# PF3D7_0616200 Kinetochore protein NDC80 in Plasmodium falciparum

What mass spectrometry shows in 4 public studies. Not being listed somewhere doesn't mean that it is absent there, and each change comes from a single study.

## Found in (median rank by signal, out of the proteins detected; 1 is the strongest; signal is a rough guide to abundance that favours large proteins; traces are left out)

- gametocytes	no. 390 of 4300 (1 study)
- cultured cells	no. 1200 of 3800 (2 studies, 940 to 1500)
- asexual blood stage (Plasmodium falciparum with Homo sapiens)	no. 1800 of 5900 (1 study)
- cultured cells (Plasmodium falciparum with Homo sapiens)	no. 1400 of 2500 (1 study)

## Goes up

- GID1 knockout vs wild type — Plasmodium falciparum parasites in cultured human red blood cells, whole cell lysate — 1.5-fold (n=5)
- GID2 knockout vs wild type — Plasmodium falciparum parasites in cultured human red blood cells, whole cell lysate — 2.7-fold (n=5)

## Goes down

- DPL deletion vs wild type, day 6 — Plasmodium falciparum IGP2 gametocytes in cultured human red blood cells — 1.5-fold (n=4)
- DPL deletion vs wild type, day 9 — Plasmodium falciparum IGP2 gametocytes in cultured human red blood cells — 1.9-fold (n=4)
- DPL deletion vs wild type, day 12 — Plasmodium falciparum IGP2 gametocytes in cultured human red blood cells — 2.2-fold (n=4)